Rattus norvegicus Stard10 StAR-related lipid transfer domain containing 10 [Q5BJN1]

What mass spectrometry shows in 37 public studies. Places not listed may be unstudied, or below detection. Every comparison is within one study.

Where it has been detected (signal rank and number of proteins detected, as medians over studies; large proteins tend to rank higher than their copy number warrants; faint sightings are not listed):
- liver	#340 of 3500 (9 studies, middle half 270 to 340)
- prostate	#390 of 3900 (1 study)
- primary hepatocytes	#370 of 2200 (1 study)
- right atrium	#640 of 5700 (1 study)
- left atrium	#800 of 5600 (1 study)
- submandibular gland	#840 of 4700 (1 study)
- urine	#560 of 1900 (1 study)
- INS-1E cells	#1600 of 10000 (1 study)
- INS-1 cells	#1500 of 5000 (1 study)
- colon	#910 of 1800 (1 study)
- kidney	#1700 of 6200 (4 studies, 1200 to 2700)
- kidney tubules	#1700 of 5900 (1 study)
- cerebellum molecular layer	#1600 of 5100 (1 study)
- hippocampus	#2200 of 8000 (3 studies, 1300 to 4600)
- trigeminal ganglion	#1900 of 4800 (1 study)
- cerebellar white matter	#2000 of 4900 (1 study)
- lung	#2600 of 7600 (2 studies, 1600 to 3600)
- PC12 cells	#1900 of 3700 (2 studies, 1500 to 2300)
- testis	#2100 of 4400 (2 studies, 2000 to 2100)
- cultured neuronal cells	#2600 of 6300 (1 study)
- spinal cord	#3300 of 6700 (2 studies)
- primitive heart tube	#3400 of 7100 (1 study)
- heart	#3000 of 5400 (2 studies, 2200 to 3900)
- glomerulus	#3300 of 6200 (1 study)
- heart primordium	#3800 of 7200 (1 study)
- medial amygdala	#3000 of 4500 (1 study)
- frontal cortex	#3300 of 4800 (1 study)
- neurointermediate lobe of pituitary	#4300 of 7400 (2 studies, 3500 to 5100)

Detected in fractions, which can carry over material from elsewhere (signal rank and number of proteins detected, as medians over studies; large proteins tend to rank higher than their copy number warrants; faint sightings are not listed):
- INS-1E cells, cytoplasm	#620 of 6800 (1 study)
- liver, microsomes	#880 of 5400 (1 study)

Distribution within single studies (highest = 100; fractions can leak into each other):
- right atrium 100, left atrium 80, right ventricle 2, left ventricle 1
- kidney 100, lung 56, testis 38
- liver 100, kidney 10, brain 7, testis 7
- fractions of INS-1E cells: cytoplasm 100, whole 25, nucleus 1, membranes 1

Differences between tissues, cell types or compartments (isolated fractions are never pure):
- Rattus norvegicus; brain vs liver: 13-fold lower (n=3)
- Rattus norvegicus INS-1E cells; cytoplasm vs total lysate: 3-fold higher (n=3)
- Rattus norvegicus INS-1E cells; membrane fraction vs total lysate: 38-fold lower (n=3)
- Rattus norvegicus INS-1E cells; nucleus vs total lysate: 21-fold lower (n=3)
- Rattus norvegicus; kidney vs liver: 11-fold lower (n=3)
- Rattus norvegicus; tubules vs glomeruli, after ex vivo perifusion: 5.9-fold higher (n=3)
- heart tissue of rats; left atrium vs left ventricle: 190-fold higher (n=3)
- Rattus norvegicus; lung vs kidney: 1.9-fold lower (n=4)
- heart tissue of rats; right atrium vs right ventricle: 58-fold higher (n=3)
- Rattus norvegicus; testis vs kidney: 2.5-fold lower (n=4)
- Rattus norvegicus; testis vs liver: 11-fold lower (n=3)